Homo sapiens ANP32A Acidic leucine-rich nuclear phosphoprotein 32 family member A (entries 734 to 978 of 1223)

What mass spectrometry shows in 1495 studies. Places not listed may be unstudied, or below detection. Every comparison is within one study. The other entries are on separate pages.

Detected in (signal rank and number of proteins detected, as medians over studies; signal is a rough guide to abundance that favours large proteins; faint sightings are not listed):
- synovial membrane — rank 1500 of 7000 (1 study)
- infected red blood cells (Plasmodium falciparum with Homo sapiens) — rank 820 of 1900 (1 study)
- iPSC-derived neuronal cells — rank 1600 of 7600 (1 study)
- Patu-T cells — rank 990 of 2800 (1 study)
- osteoblasts — rank 1600 of 7100 (1 study)
- HCC38 cells — rank 590 of 960 (1 study)
- inner annulus fibrosus — rank 590 of 970 (1 study)
- cardiac fibroblasts — rank 1100 of 3200 (2 studies, 1000 to 1100)
- lymph node perfusate — rank 730 of 1500 (1 study)
- proximal tubular epithelial cells — rank 1500 of 6400 (1 study)
- RT-112 cells — rank 980 of 2600 (2 studies, 840 to 1100)
- valve interstitial cells — rank 1700 of 7600 (1 study)
- VM-Cub-1 cells — rank 950 of 2400 (1 study)
- BT12 cells — rank 950 of 2400 (1 study)
- carotid atherosclerotic plaque — rank 1100 of 3000 (2 studies)
- fibroblasts — rank 1500 of 5700 (6 studies, 1000 to 2300)
- oral squamous cell carcinoma tissue — rank 810 of 1700 (1 study)
- glomerulus — rank 740 of 1400 (2 studies, 590 to 890)
- mesangial cells — rank 1600 of 6800 (1 study)
- subplate — rank 570 of 830 (1 study)
- esophageal epithelium — rank 1000 of 2500 (1 study)
- type 2 skeletal muscle fibers — rank 870 of 1900 (1 study)
- 1411H cells — rank 920 of 2100 (1 study)
- nasal mucosa — rank 1300 of 4000 (1 study)
- epiretinal membrane — rank 680 of 1200 (1 study)
- follicular fluid — rank 630 of 980 (1 study)
- Hs 578T cells — rank 1500 of 5600 (2 studies, 910 to 2200)
- RC-K8 cells — rank 1800 of 7800 (1 study)
- mural thrombus — rank 860 of 1700 (1 study)
- skeletal muscle myotubes — rank 1200 of 3400 (2 studies)
- premotor cortex — rank 1300 of 3700 (1 study)
- HFFF-TERT fibroblasts — rank 1700 of 6900 (2 studies, 1600 to 1900)
- CHME3 cells — rank 1300 of 3800 (1 study)
- temporal cortex — rank 1400 of 4800 (2 studies, 1300 to 1600)
- temporal lobe — rank 1300 of 3800 (1 study)
- skull — rank 1400 of 4200 (2 studies, 550 to 2200)
- adipocytes — rank 1300 of 3700 (2 studies, 1100 to 1400)
- HFFF-TERT fibroblasts (Homo sapiens with Vaccinia virus) — rank 1800 of 6900 (2 studies, 1700 to 1800)
- skull bone marrow — rank 1400 of 4300 (1 study)
- heart — rank 1300 of 3500 (4 studies, 730 to 2100)
- cancer-associated fibroblasts — rank 1800 of 6700 (2 studies, 430 to 3100)
- trigeminal ganglion — rank 1000 of 2300 (1 study)
- mammary gland — rank 660 of 950 (1 study)
- thoracic aorta — rank 1800 of 6800 (1 study)
- MCF7-TR cells — rank 770 of 1300 (1 study)
- ovarian clear cell carcinoma cells — rank 1700 of 6100 (1 study)
- cultured breast cell line — rank 1800 of 6900 (1 study)
- bile duct — rank 1100 of 2800 (2 studies, 500 to 1800)
- outer annulus fibrosus — rank 850 of 1500 (1 study)
- vertebra bone marrow — rank 1600 of 5400 (1 study)
- skeletal muscle — rank 1200 of 2800 (10 studies, middle half 1000 to 1400)
- perirhinal cortex — rank 1500 of 4900 (1 study)
- SUIT-2.028 cells — rank 950 of 1700 (1 study)
- testis — rank 1400 of 3900 (2 studies, 980 to 1800)
- craniopharyngioma — rank 1400 of 3600 (1 study)
- gingiva — rank 860 of 1400 (1 study)
- small airway — rank 1200 of 2600 (1 study)
- sputum — rank 1100 of 2200 (2 studies, 830 to 1300)
- cartilage chondrocytes — rank 1300 of 3100 (1 study)
- skeletal muscle fibers — rank 1000 of 2000 (4 studies, 300 to 1200)
- fibroblasts (Homo sapiens with Murine respirovirus) — rank 2000 of 7300 (1 study)
- stratum corneum — rank 1400 of 3500 (1 study)
- lung alveoli — rank 970 of 1700 (1 study)
- white matter — rank 1400 of 3600 (3 studies, 1300 to 1800)
- HFFF-TERT fibroblasts (Homo sapiens with human cytomegalovirus) — rank 1800 of 5800 (1 study)
- thyroid — rank 1100 of 1900 (3 studies, 590 to 1100)
- left ventricle myocardium — rank 1300 of 2700 (2 studies, 640 to 1900)
- NCI-H838 cells — rank 1300 of 3100 (1 study)
- mature scar — rank 900 of 1400 (1 study)
- frontal cortex — rank 1500 of 3700 (5 studies, 580 to 2000)
- PC-3 and PC-3M cells — rank 1200 of 2600 (1 study)
- sensorimotor cortex — rank 1400 of 3200 (1 study)
- renal proximal tubular epithelial cells — rank 2100 of 7500 (1 study)
- CA1 region of hippocampus — rank 1800 of 5300 (1 study)
- cervical squamous cell carcinoma cells — rank 2000 of 6300 (1 study)
- epithelium overlying fibroblastic foci — rank 1300 of 2500 (1 study)
- renal proximal tubular epithelial cells (Homo sapiens with BK polyomavirus) — rank 2200 of 7500 (1 study)
- HCA2 fibroblasts — rank 1100 of 2000 (1 study)
- myocardium — rank 1400 of 2800 (1 study)
- meninges — rank 1300 of 2400 (1 study)
- middle temporal gyrus — rank 1500 of 3200 (1 study)
- gastric tumor stroma — rank 1000 of 1500 (1 study)
- hTERT-BJ-5ta fibroblasts — rank 1300 of 2300 (1 study)
- HK-2 cells — rank 1800 of 4600 (2 studies, 530 to 3100)
- WI-38 cells — rank 1300 of 2500 (1 study)
- mitral valve — rank 1500 of 3000 (1 study)
- bone marrow reticulocytes — rank 1100 of 1700 (1 study)
- muscle-tendon tissue — rank 1500 of 3000 (1 study)
- heart left ventricle — rank 1500 of 3100 (5 studies, 1200 to 2000)
- LN-229 cells — rank 1400 of 2900 (1 study)
- HFFF-TERT fibroblasts (Homo sapiens with Human betaherpesvirus 5) — rank 2300 of 7000 (2 studies, 1900 to 2600)
- soleus muscle — rank 1900 of 4700 (2 studies, 780 to 3000)
- podocytes — rank 1400 of 2700 (2 studies, 870 to 2000)
- ACH-3P cells — rank 1400 of 2600 (1 study)
- Purkinje cells — rank 1600 of 3400 (1 study)
- surgical drain fluid — rank 1200 of 1700 (1 study)
- SNU-423 cells — rank 2300 of 6600 (1 study)
- appendix — rank 1300 of 2000 (1 study)
- parietal cortex — rank 1800 of 3700 (1 study)
- endothelial cells — rank 2000 of 4300 (1 study)
- K029A cells — rank 2500 of 6600 (1 study)
- SW1710 cells — rank 1500 of 2500 (1 study)
- QH cells — rank 1800 of 3500 (1 study)
- urine — rank 1500 of 2300 (1 study)
- dental plaque (microbial community with Homo sapiens) — rank 1600 of 2500 (1 study)
- sonicate fluid — rank 1800 of 2700 (1 study)
- sperm — rank 2800 of 5000 (3 studies, 1700 to 5000)
- pleura — rank 3000 of 5500 (1 study)
- intracellular in epithelial cells (Pseudomonas aeruginosa with Homo sapiens) — rank 2600 of 4200 (1 study)
- MDA-MB-231-LM2 cells — rank 3200 of 5600 (1 study)
- TIG-3 cells — rank 3500 of 6700 (1 study)
- N/TERT-1 keratinocytes — rank 3700 of 6900 (1 study)
- Flp-In T-REx 293 cells — rank 5600 of 8300 (1 study)

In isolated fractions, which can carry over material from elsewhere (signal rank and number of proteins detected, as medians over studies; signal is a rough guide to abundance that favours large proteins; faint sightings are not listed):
- pancreatic cancer cells, culture medium — rank 9 of 1300 (1 study)
- pancreatic cancer stem cells, culture medium — rank 18 of 1400 (1 study)
- SW480 cells, culture medium — rank 47 of 5100 (1 study)
- KU812 cells, RNA-binding proteome — rank 25 of 1400 (1 study)
- LS1034 cells, culture medium — rank 65 of 5700 (1 study)
- neuroblastoma tumoroids, culture medium — rank 46 of 1200 (1 study)
- MDS-L cells, nucleus — rank 81 of 2400 (1 study)
- MDA-MB-231 cells, cytosol — rank 110 of 4200 (1 study)
- HD-MB03 cells, nucleus — rank 84 of 2200 (1 study)
- MHCC97L cells, culture medium — rank 61 of 1100 (1 study)
- tumoroids, culture medium — rank 53 of 760 (1 study)
- U937 cells, culture medium — rank 92 of 2100 (1 study)
- BEAS-2B cells, cytoplasm — rank 130 of 3800 (1 study)
- fetal cortex cerebroids, cellular CHAPS-soluble fraction — rank 110 of 2700 (1 study)
- T-47D cells, extracellular vesicles — rank 59 of 690 (1 study)
- THP-1 macrophages, culture medium — rank 83 of 1200 (3 studies, 45 to 250)
- MEG-01 cells, secretome — rank 120 of 2300 (1 study)
- HEK293F cells, cytoplasm — rank 200 of 5700 (1 study)
- activated naive B cells, cytoplasm — rank 62 of 560 (1 study)
- neutrophils, cytosol — rank 110 of 1500 (1 study)
- BEAS-2B cells, nucleus — rank 170 of 3600 (1 study)
- HCT116 cells, culture medium — rank 140 of 2500 (1 study)
- NGP cells, plasma membrane — rank 210 of 5500 (1 study)
- PANC-1 cells, culture medium — rank 150 of 2800 (1 study)
- HEK293F cells, cytosol — rank 160 of 2900 (1 study)
- HEK293 cells, extracellular vesicles — rank 80 of 770 (1 study)
- pancreatic ductal adenocarcinoma cells, secretome — rank 160 of 3100 (1 study)
- RKO cells, culture medium — rank 140 of 2200 (1 study)
- NBL-S cells, plasma membrane — rank 210 of 4800 (1 study)
- neuroblastoma xenograft, plasma membrane — rank 200 of 4300 (1 study)
- retina, lysis buffer extract — rank 210 of 4400 (1 study)
- LNCaP cells, extracellular vesicles — rank 200 of 3800 (1 study)
- BxPC-3 cells, culture medium — rank 170 of 2600 (1 study)
- THP-1 cells, culture medium — rank 150 of 2000 (1 study)
- NB-EBC1 cells, plasma membrane — rank 240 of 5000 (1 study)
- IMR-90 cells, insoluble fraction — rank 290 of 7300 (1 study)
- iPSC-derived cardiomyocytes, culture medium — rank 140 of 1500 (1 study)
- kidney organoids, cellular fraction — rank 240 of 4100 (1 study)
- SU-DHL-5 cells, chromatin — rank 220 of 3400 (1 study)
- HEK293 cells, cytosol — rank 230 of 3500 (1 study)
- 3D bone model, culture medium — rank 190 of 2300 (1 study)
- amniotic epithelial cells, culture medium — rank 130 of 890 (1 study)
- Caco-2 cells, culture medium — rank 190 of 2000 (1 study)
- iPSC-derived astrocytes, culture medium — rank 240 of 3100 (1 study)
- Huh7 cells, culture medium — rank 170 of 1400 (1 study)
- HEK293T cells, microsomes — rank 360 of 6400 (1 study)
- U2OS cells, mitochondria-enriched membranes — rank 290 of 3900 (1 study)
- NCI-H2081 cells, culture medium — rank 180 of 1400 (1 study)
- HepG2 cells, culture medium — rank 160 of 1100 (1 study)
- HEK293 cells, soluble fraction — rank 320 of 4300 (1 study)
- breast cancer cell lines, culture medium — rank 180 of 1500 (1 study)
- amniotic mesenchymal stem cells, culture medium — rank 150 of 970 (1 study)
- MIA PaCa-2 cells, culture medium — rank 250 of 2600 (2 studies, 200 to 300)
- umbilical vein endothelial cells, mitochondria (Homo sapiens with Acinetobacter baumannii) — rank 250 of 2600 (1 study)
- cerebrospinal fluid, extracellular vesicles — rank 110 of 470 (1 study)
- retina, extracellular vesicles — rank 180 of 1300 (1 study)
- IMR-5 cells, plasma membrane — rank 360 of 4500 (1 study)
- HaCaT cells, culture medium — rank 190 of 1300 (1 study)
- OMM2.5 cells, extracellular vesicles — rank 220 of 1600 (1 study)
- apoptotic bodies, extracellular vesicles — rank 260 of 2200 (1 study)
- HEK293 cells, nucleoplasm — rank 350 of 3700 (2 studies, 270 to 430)
- HL-60 cells, nucleus — rank 250 of 1900 (1 study)
- brain, extracellular matrix — rank 210 of 1200 (1 study)
- glioblastoma cells, culture medium — rank 300 of 2300 (2 studies, 290 to 320)
- KM12L4a cells, culture medium — rank 330 of 2700 (1 study)
- naive pluripotent stem cells, chromatin — rank 480 of 5600 (1 study)
- HEK293T cells, culture medium — rank 250 of 1600 (1 study)
- U2OS cells, nucleus — rank 370 of 3100 (1 study)
- engineered vascular tissue, soluble extract — rank 610 of 8100 (1 study)
- KBM-7 cells, chromatin — rank 390 of 3200 (1 study)
- pancreatic cancer cell lines, cell surface — rank 410 of 3600 (1 study)
- MIA PaCa-2 cells, soluble fraction — rank 310 of 2000 (1 study)
- HAP1 cells, mitochondria — rank 370 of 2700 (1 study)
- H3255 cells, culture medium — rank 210 of 840 (1 study)
- Jurkat cells, SMA-resistant membranes — rank 280 of 1500 (1 study)
- wound fluid, peptide fraction (<30 kDa filtrate) — rank 210 of 840 (1 study)
- HEK293F cells, sucrose cushion pellet — rank 330 of 2000 (1 study)
- BLaER1 cells, chromatin — rank 510 of 4800 (1 study)
- HEK293 cells, nucleus — rank 260 of 1200 (1 study)
- stomach, ultrafiltrate below 10 kDa — rank 310 of 1700 (1 study)
- brain microvascular endothelial cells, culture medium — rank 310 of 1700 (1 study)
- SH-SY5Y cells, plasma membrane — rank 520 of 4600 (1 study)
- bronchoalveolar lavage fluid, depleted of abundant proteins — rank 320 of 1700 (1 study)
- Huh7 cells, cytoplasm — rank 610 of 5700 (1 study)
- rhabdomyosarcoma cells, membranes — rank 540 of 4500 (1 study)
- leukocyte- and platelet-rich fibrin, culture medium — rank 240 of 900 (1 study)
- Ewing sarcoma xenograft tumors, plasma membrane (Homo sapiens with Mus musculus) — rank 350 of 1800 (1 study)
- HS-5 cells, culture medium — rank 350 of 1900 (1 study)
- WI-26 fibroblasts, culture medium — rank 370 of 2000 (1 study)
- HCT116 cells, cytoplasm — rank 460 of 3000 (2 studies, 380 to 530)
- MCF-7 cells, extracellular vesicles — rank 370 of 2000 (1 study)
- retina, RIPA buffer extract — rank 580 of 4600 (1 study)
- HCC4011 cells, culture medium — rank 250 of 850 (1 study)
- foreskin fibroblasts, cytoplasm — rank 660 of 5900 (1 study)
- adipocytes, culture medium — rank 340 of 1600 (1 study)
- KG-1a cells, SMA-resistant membranes — rank 450 of 2700 (1 study)
- MOLM-14 cells, extracellular vesicles — rank 470 of 2800 (1 study)
- keratinocytes, culture medium — rank 370 of 1600 (1 study)
- lung cancer cell lines, culture medium — rank 590 of 4100 (1 study)
- kidney organoids, extracellular matrix — rank 550 of 3500 (1 study)
- dental pulp stem cells, culture medium — rank 450 of 2300 (1 study)
- hippocampus, lysis buffer extract — rank 650 of 4300 (1 study)
- SK-N-BE(2)-C cells, plasma membrane — rank 710 of 4900 (1 study)
- Jurkat cells, extracellular vesicles — rank 720 of 4600 (1 study)
- colorectal cancer cell lines, culture medium — rank 680 of 4100 (1 study)
- fibroblasts, mitochondria-enriched membranes — rank 600 of 3100 (1 study)
- HUVEC, culture medium — rank 600 of 3100 (1 study)
- pancreatic cancer cell lines, nucleus — rank 590 of 2800 (1 study)
- NLF cells, plasma membrane — rank 730 of 4300 (1 study)
- PLB-985 cells, extracellular vesicles — rank 430 of 1500 (1 study)
- JEG-3 cells, extracellular vesicles (Homo sapiens with Zika virus) — rank 450 of 1600 (1 study)
- MDA-MB-231 cells, membranes — rank 740 of 4300 (1 study)
- fibroblasts, cytosol — rank 920 of 6100 (1 study)
- hippocampus, RIPA buffer extract — rank 760 of 4200 (1 study)
- K562 cells, NP-40-soluble fraction — rank 880 of 5400 (1 study)
- fibroblasts, cytosol (Homo sapiens with Murine respirovirus) — rank 940 of 5900 (1 study)
- HCT116 cells, membranes — rank 780 of 3800 (1 study)
- C91/PL cells, virions (Homo sapiens with Human T-lymphotropic virus 1) — rank 590 of 2100 (1 study)
- C-33 A cells, cytoplasm — rank 630 of 2300 (1 study)
- colorectal cancer organoids, culture medium — rank 800 of 3700 (1 study)
- stem cells from human exfoliated deciduous teeth, culture medium — rank 620 of 2100 (1 study)
- HCT116 cells, nucleus — rank 870 of 4100 (2 studies, 430 to 1300)
- liver, low-speed pellet — rank 820 of 3600 (1 study)
- SK-N-AS cells, plasma membrane — rank 900 of 4400 (1 study)
- pancreatic cancer cell lines, culture medium — rank 780 of 2900 (2 studies, 500 to 1100)
- U2OS cells, mitochondrial membranes — rank 870 of 3600 (1 study)
- IMR-90 cells, soluble fraction — rank 1300 of 7100 (1 study)
- HEK293F cells, nucleus — rank 1100 of 5100 (1 study)
- vascular smooth muscle cells, extracellular vesicles — rank 990 of 3900 (1 study)
- umbilical vein endothelial cells, mitochondria — rank 870 of 2900 (1 study)
- induced pluripotent stem cells, mitochondria-enriched membranes — rank 930 of 3300 (1 study)
- 16HBE14o- cells, microvesicles — rank 1000 of 3800 (1 study)